Proteins of horse fetlock synovial fluid after ProteoMiner equalisation [1-139 of 278]

Synovial fluid from fetlock joints of Thoroughbred racehorses and mixed-breed horses, graded for osteoarthritis severity, was passed over ProteoMiner beads before digestion and label-free LC-MS/MS. These beads carry a combinatorial hexapeptide library with limited binding capacity per ligand, so highly abundant proteins saturate their ligands while scarce proteins are concentrated, compressing the dynamic range. Relative amounts in this material therefore do not reflect native concentrations in the fluid.

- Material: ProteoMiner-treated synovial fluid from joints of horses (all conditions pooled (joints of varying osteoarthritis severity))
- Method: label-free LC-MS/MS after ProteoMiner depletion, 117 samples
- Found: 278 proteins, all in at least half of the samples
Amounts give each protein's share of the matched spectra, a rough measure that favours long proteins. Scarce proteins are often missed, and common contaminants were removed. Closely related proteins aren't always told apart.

{"gene": "APOA1", "protein": "Apolipoprotein A-I", "amount (%)": 12, "seen_in": "117/117"}
{"gene": "ALB", "protein": "Albumin", "amount (%)": 9.6, "seen_in": "117/117"}
{"gene": "FN1", "protein": "Fibronectin", "amount (%)": 5.9, "seen_in": "117/117"}
{"gene": "C3", "protein": "Complement C3", "amount (%)": 4.6, "seen_in": "117/117"}
{"gene": "CLU", "protein": "Clusterin", "amount (%)": 3.7, "seen_in": "117/117"}
{"gene": "LOC100059239", "protein": "C4a anaphylatoxin", "amount (%)": 3.4, "seen_in": "117/117"}
{"gene": "F2", "protein": "Prothrombin", "amount (%)": 2.3, "seen_in": "117/117"}
{"gene": "ACTB", "protein": "Actin, cytoplasmic 1", "amount (%)": 2.3, "seen_in": "117/117"}
{"gene": "GSN", "protein": "Gelsolin", "amount (%)": 2, "seen_in": "117/117"}
{"gene": "CFH", "protein": "Complement factor H", "amount (%)": 1.7, "seen_in": "117/117"}
{"gene": "GC", "protein": "Vitamin D-binding protein", "amount (%)": 1.7, "seen_in": "117/117"}
{"gene": "APOA4", "protein": "Apolipoprotein A-IV", "amount (%)": 1.6, "seen_in": "117/117"}
{"gene": "THBS4", "protein": "Thrombospondin-4", "amount (%)": 1.6, "seen_in": "117/117"}
{"gene": "CP", "protein": "Ceruloplasmin", "amount (%)": 1.2, "seen_in": "117/117"}
{"gene": "C5", "protein": "Complement C5", "amount (%)": 1.2, "seen_in": "117/117"}
{"gene": "COMP", "protein": "Cartilage oligomeric matrix protein", "amount (%)": 1.2, "seen_in": "117/117"}
{"gene": "ITIH2", "protein": "Inter-alpha-trypsin inhibitor heavy chain 2", "amount (%)": 1.1, "seen_in": "117/117"}
{"gene": "FGG", "protein": "Fibrinogen gamma chain", "amount (%)": 1.1, "seen_in": "117/117"}
{"gene": "F6VTD3", "protein": "SMB domain-containing protein", "amount (%)": 1.1, "seen_in": "117/117"}
{"gene": "APOB", "protein": "Apolipoprotein B", "amount (%)": 1.1, "seen_in": "117/117"}
{"gene": "C4BPA", "protein": "Complement component 4 binding protein alpha", "amount (%)": 0.93, "seen_in": "117/117"}
{"gene": "IGHM", "protein": "Ig mu chain C region", "amount (%)": 0.87, "seen_in": "117/117"}
{"gene": "ACAN", "protein": "Aggrecan core protein", "amount (%)": 0.86, "seen_in": "117/117"}
{"gene": "O97641", "protein": "Fibrinogen A-alpha chain", "amount (%)": 0.86, "seen_in": "117/117"}
{"gene": "ITIH1", "protein": "Inter-alpha-trypsin inhibitor heavy chain H1", "amount (%)": 0.84, "seen_in": "117/117"}
{"gene": "VIM", "protein": "Vimentin", "amount (%)": 0.75, "seen_in": "117/117"}
{"gene": "ITIH4", "protein": "Inter-alpha-trypsin inhibitor heavy chain 4", "amount (%)": 0.71, "seen_in": "117/117"}
{"gene": "A2M", "protein": "Alpha-2-macroglobulin", "amount (%)": 0.69, "seen_in": "117/117"}
{"gene": "DCN", "protein": "Decorin", "amount (%)": 0.69, "seen_in": "117/117"}
{"gene": "APOA2", "protein": "Apolipoprotein A-II", "amount (%)": 0.65, "seen_in": "117/117"}
{"gene": "LUM", "protein": "Lumican", "amount (%)": 0.65, "seen_in": "117/117"}
{"gene": "AMBP", "protein": "Protein AMBP", "amount (%)": 0.61, "seen_in": "117/117"}
{"gene": "VTN", "protein": "Vitronectin", "amount (%)": 0.61, "seen_in": "117/117"}
{"gene": "SERPIND1", "protein": "Serpin family D member 1", "amount (%)": 0.54, "seen_in": "117/117"}
{"gene": "hrg", "protein": "Histidine-rich glycoprotein", "amount (%)": 0.52, "seen_in": "117/117"}
{"gene": "AHSG", "protein": "Alpha-2-HS-glycoprotein", "amount (%)": 0.52, "seen_in": "117/117"}
{"gene": "TLN1", "protein": "Talin 1", "amount (%)": 0.51, "seen_in": "96/117"}
{"gene": "PKM", "protein": "Pyruvate kinase", "amount (%)": 0.49, "seen_in": "117/117"}
{"gene": "IGHC1", "protein": "Immunoglobulin gamma 1 heavy chain constant region", "amount (%)": 0.48, "seen_in": "117/117"}
{"gene": "FBLN1", "protein": "Fibulin-1", "amount (%)": 0.48, "seen_in": "117/117"}
{"gene": "PLTP", "protein": "Phospholipid transfer protein", "amount (%)": 0.47, "seen_in": "117/117"}
{"gene": "H9GZT5", "protein": "Ig-like domain-containing protein", "amount (%)": 0.46, "seen_in": "117/117"}
{"gene": "SERPINA1", "protein": "Serpin family A member 1", "amount (%)": 0.44, "seen_in": "117/117"}
{"gene": "PLG", "protein": "Plasminogen", "amount (%)": 0.43, "seen_in": "117/117"}
{"gene": "KNG1", "protein": "Thiol proteinase inhibitor", "amount (%)": 0.41, "seen_in": "117/117"}
{"gene": "PCOLCE", "protein": "Procollagen C-endopeptidase enhancer", "amount (%)": 0.38, "seen_in": "117/117"}
{"gene": "PON1", "protein": "Paraoxonase", "amount (%)": 0.35, "seen_in": "117/117"}
{"gene": "HABP2", "protein": "Factor VII-activating protease", "amount (%)": 0.35, "seen_in": "117/117"}
{"gene": "ENO1", "protein": "phosphopyruvate hydratase", "amount (%)": 0.32, "seen_in": "117/117"}
{"gene": "C8B", "protein": "Complement component C8 beta chain", "amount (%)": 0.32, "seen_in": "117/117"}
{"gene": "IGL", "protein": "Immmunoglobulin lambda light chain variable region", "amount (%)": 0.31, "seen_in": "117/117"}
{"gene": "EFEMP1", "protein": "EGF-containing fibulin-like extracellular matrix protein 1", "amount (%)": 0.3, "seen_in": "117/117"}
{"gene": "YWHAZ", "protein": "Tyrosine 3-monooxygenase/tryptophan 5-monooxygenase activation protein zeta", "amount (%)": 0.3, "seen_in": "117/117"}
{"gene": "CFL1", "protein": "Cofilin 1", "amount (%)": 0.28, "seen_in": "117/117"}
{"gene": "FETUB", "protein": "Fetuin B", "amount (%)": 0.28, "seen_in": "111/117"}
{"gene": "ECM1", "protein": "Extracellular matrix protein 1", "amount (%)": 0.28, "seen_in": "117/117"}
{"gene": "SERPINF1", "protein": "Serpin family F member 1", "amount (%)": 0.28, "seen_in": "117/117"}
{"gene": "F13A1", "protein": "Coagulation factor XIII A chain", "amount (%)": 0.27, "seen_in": "112/117"}
{"gene": "APOE", "protein": "Apolipoprotein E", "amount (%)": 0.27, "seen_in": "117/117"}
{"gene": "SERPINA10", "protein": "Serpin family A member 10", "amount (%)": 0.27, "seen_in": "117/117"}
{"gene": "GAPDH", "protein": "Glyceraldehyde-3-phosphate dehydrogenase", "amount (%)": 0.26, "seen_in": "117/117"}
{"gene": "C1S", "protein": "Complement C1s subcomponent", "amount (%)": 0.26, "seen_in": "117/117"}
{"gene": "SERPINA3", "protein": "Serpin family A member 3", "amount (%)": 0.25, "seen_in": "117/117"}
{"gene": "AFM", "protein": "Afamin", "amount (%)": 0.25, "seen_in": "117/117"}
{"gene": "Q7M2U4", "protein": "Fibrinogen alpha chain", "amount (%)": 0.25, "seen_in": "117/117"}
{"gene": "APOC3", "protein": "Apolipoprotein C-III", "amount (%)": 0.25, "seen_in": "117/117"}
{"gene": "DPYSL2", "protein": "Dihydropyrimidinase-related protein 2", "amount (%)": 0.24, "seen_in": "110/117"}
{"gene": "AHNAK", "protein": "AHNAK nucleoprotein", "amount (%)": 0.23, "seen_in": "110/117"}
{"gene": "IQGAP1", "protein": "Ras GTPase-activating-like protein IQGAP1", "amount (%)": 0.23, "seen_in": "86/117"}
{"gene": "TUBA1A", "protein": "Tubulin alpha chain", "amount (%)": 0.23, "seen_in": "112/117"}
{"gene": "TGFBI", "protein": "Transforming growth factor-beta-induced protein ig-h3", "amount (%)": 0.23, "seen_in": "117/117"}
{"gene": "LOC100061763", "protein": "Pregnancy zone protein", "amount (%)": 0.23, "seen_in": "94/117"}
{"gene": "LDHA", "protein": "L-lactate dehydrogenase", "amount (%)": 0.23, "seen_in": "105/117"}
{"gene": "ADIB", "protein": "Adiponectin B", "amount (%)": 0.22, "seen_in": "117/117"}
{"gene": "C8A", "protein": "Complement C8 alpha chain", "amount (%)": 0.21, "seen_in": "117/117"}
{"gene": "FMOD", "protein": "Fibromodulin", "amount (%)": 0.21, "seen_in": "113/117"}
{"gene": "APOD", "protein": "Apolipoprotein D", "amount (%)": 0.21, "seen_in": "117/117"}
{"gene": "FLNA", "protein": "Filamin A", "amount (%)": 0.21, "seen_in": "95/117"}
{"gene": "CD5L", "protein": "CD5 molecule like", "amount (%)": 0.21, "seen_in": "117/117"}
{"gene": "YWHAB", "protein": "Tyrosine 3-monooxygenase/tryptophan 5-monooxygenase activation protein beta", "amount (%)": 0.19, "seen_in": "117/117"}
{"gene": "A0A9R1SNF5", "protein": "Phosphoglycerate kinase", "amount (%)": 0.19, "seen_in": "112/117"}
{"gene": "COL6A3", "protein": "Collagen alpha-3(VI) chain", "amount (%)": 0.19, "seen_in": "117/117"}
{"gene": "ALDH1L1", "protein": "10-formyltetrahydrofolate dehydrogenase", "amount (%)": 0.18, "seen_in": "84/117"}
{"gene": "A0A3Q2LBP6", "protein": "Complement factor D", "amount (%)": 0.18, "seen_in": "115/117"}
{"gene": "CNDP2", "protein": "Cytosolic non-specific dipeptidase", "amount (%)": 0.17, "seen_in": "91/117"}
{"gene": "WDR1", "protein": "WD repeat-containing protein 1", "amount (%)": 0.17, "seen_in": "99/117"}
{"gene": "LOC106783161", "protein": "Sushi domain-containing protein", "amount (%)": 0.17, "seen_in": "117/117"}
{"gene": "CPN2", "protein": "Carboxypeptidase N subunit 2", "amount (%)": 0.17, "seen_in": "117/117"}
{"gene": "SPP1", "protein": "Secreted phosphoprotein 1", "amount (%)": 0.17, "seen_in": "112/117"}
{"gene": "C1QA", "protein": "Complement C1q subcomponent subunit A", "amount (%)": 0.16, "seen_in": "115/117"}
{"gene": "LOC100050685", "protein": "Carboxylic ester hydrolase", "amount (%)": 0.16, "seen_in": "117/117"}
{"gene": "CFI", "protein": "Complement factor I", "amount (%)": 0.16, "seen_in": "116/117"}
{"gene": "YWHAQ", "protein": "14-3-3 protein theta", "amount (%)": 0.16, "seen_in": "114/117"}
{"gene": "A0A1S6YBX5", "protein": "Galectin", "amount (%)": 0.15, "seen_in": "116/117"}
{"gene": "ACTN4", "protein": "F-actin cross-linking protein", "amount (%)": 0.15, "seen_in": "92/117"}
{"gene": "LRP1", "protein": "Prolow-density lipoprotein receptor-related protein 1", "amount (%)": 0.15, "seen_in": "107/117"}
{"gene": "YWHAE", "protein": "14-3-3 protein epsilon", "amount (%)": 0.15, "seen_in": "116/117"}
{"gene": "HAPLN1", "protein": "Hyaluronan and proteoglycan link protein 1", "amount (%)": 0.15, "seen_in": "117/117"}
{"gene": "LGALS3BP", "protein": "Galectin-3-binding protein", "amount (%)": 0.15, "seen_in": "108/117"}
{"gene": "ITIH3", "protein": "Inter-alpha-trypsin inhibitor heavy chain H3", "amount (%)": 0.14, "seen_in": "108/117"}
{"gene": "A0A9L0RX39", "protein": "Ig-like domain-containing protein", "amount (%)": 0.14, "seen_in": "117/117"}
{"gene": "JCHAIN", "protein": "Joining chain of multimeric IgA and IgM", "amount (%)": 0.14, "seen_in": "117/117"}
{"gene": "ITGBL1", "protein": "Integrin beta-like protein 1", "amount (%)": 0.14, "seen_in": "116/117"}
{"gene": "C8G", "protein": "TNF receptor associated factor 2", "amount (%)": 0.13, "seen_in": "116/117"}
{"gene": "APOH", "protein": "Beta-2-glycoprotein 1", "amount (%)": 0.13, "seen_in": "113/117"}
{"gene": "C9", "protein": "Complement component C9", "amount (%)": 0.13, "seen_in": "116/117"}
{"gene": "PRDX1", "protein": "Peroxiredoxin-1", "amount (%)": 0.13, "seen_in": "111/117"}
{"gene": "HSPA8", "protein": "Heat shock cognate 71 kDa protein", "amount (%)": 0.13, "seen_in": "114/117"}
{"gene": "HSPB1", "protein": "Heat shock protein beta-1", "amount (%)": 0.13, "seen_in": "104/117"}
{"gene": "NUCB1", "protein": "Nucleobindin-1", "amount (%)": 0.12, "seen_in": "87/117"}
{"gene": "CLIC1", "protein": "Chloride intracellular channel protein 1", "amount (%)": 0.12, "seen_in": "109/117"}
{"gene": "A0A3Q2HKL5", "protein": "Calmodulin 1", "amount (%)": 0.12, "seen_in": "117/117"}
{"gene": "COL14A1", "protein": "Collagen alpha-1(XIV) chain", "amount (%)": 0.12, "seen_in": "83/117"}
{"gene": "PCSK1N", "protein": "Proprotein convertase subtilisin/kexin type 1 inhibitor", "amount (%)": 0.12, "seen_in": "114/117"}
{"gene": "A0A9L0RUW3", "protein": "Ig-like domain-containing protein", "amount (%)": 0.12, "seen_in": "93/117"}
{"gene": "F6V5H1", "protein": "Ig-like domain-containing protein", "amount (%)": 0.12, "seen_in": "114/117"}
{"gene": "F12", "protein": "Coagulation factor XII", "amount (%)": 0.11, "seen_in": "117/117"}
{"gene": "EEF1A1", "protein": "Elongation factor 1-alpha 1", "amount (%)": 0.11, "seen_in": "107/117"}
{"gene": "CILP", "protein": "Cartilage intermediate layer protein", "amount (%)": 0.11, "seen_in": "98/117"}
{"gene": "CHI3L1", "protein": "Chitinase-3-like protein 1", "amount (%)": 0.11, "seen_in": "109/117"}
{"gene": "EFEMP2", "protein": "EGF-containing fibulin-like extracellular matrix protein 2", "amount (%)": 0.11, "seen_in": "110/117"}
{"gene": "PYGB", "protein": "Alpha-1,4 glucan phosphorylase", "amount (%)": 0.11, "seen_in": "81/117"}
{"gene": "LOC100069299", "protein": "adenosylhomocysteinase", "amount (%)": 0.11, "seen_in": "99/117"}
{"gene": "SERPING1", "protein": "Serpin family G member 1", "amount (%)": 0.1, "seen_in": "115/117"}
{"gene": "TAGLN2", "protein": "Transgelin", "amount (%)": 0.1, "seen_in": "97/117"}
{"gene": "EEF2", "protein": "Elongation factor 2", "amount (%)": 0.1, "seen_in": "99/117"}
{"gene": "H2AC8", "protein": "Histone H2B", "amount (%)": 0.1, "seen_in": "105/117"}
{"gene": "C1QB", "protein": "Adiponectin A", "amount (%)": 0.099, "seen_in": "115/117"}
{"gene": "GDA", "protein": "Guanine deaminase", "amount (%)": 0.098, "seen_in": "102/117"}
{"gene": "C1R", "protein": "Complement C1r subcomponent", "amount (%)": 0.097, "seen_in": "114/117"}
{"gene": "UBA1", "protein": "Ubiquitin-like modifier-activating enzyme 1", "amount (%)": 0.095, "seen_in": "79/117"}
{"gene": "QSOX1", "protein": "Sulfhydryl oxidase", "amount (%)": 0.094, "seen_in": "106/117"}
{"gene": "A0A9L0R5P4", "protein": "Adenylyl cyclase-associated protein", "amount (%)": 0.094, "seen_in": "91/117"}
{"gene": "A0A9R1SKR4", "protein": "Adenosine kinase", "amount (%)": 0.092, "seen_in": "96/117"}
{"gene": "CD248", "protein": "Endosialin", "amount (%)": 0.09, "seen_in": "107/117"}
{"gene": "PROC", "protein": "Vitamin K-dependent protein C", "amount (%)": 0.089, "seen_in": "108/117"}
{"gene": "ACTA2", "protein": "Actin alpha 2, smooth muscle", "amount (%)": 0.088, "seen_in": "99/117"}
{"gene": "PGD", "protein": "6-phosphogluconate dehydrogenase, decarboxylating", "amount (%)": 0.088, "seen_in": "108/117"}
{"gene": "HPRT1", "protein": "Hypoxanthine phosphoribosyltransferase", "amount (%)": 0.086, "seen_in": "97/117"}

After equalisation, apolipoprotein A-I outranks albumin, and lipoprotein components such as apolipoproteins A-IV, A-II and B and phospholipid transfer protein rise in prominence. Matrix proteins from joint tissues (cartilage oligomeric matrix protein, aggrecan, decorin, lumican, thrombospondin-4) and some intracellular proteins such as actin, vimentin, talin and pyruvate kinase are also detected. Joints of all osteoarthritis grades are pooled.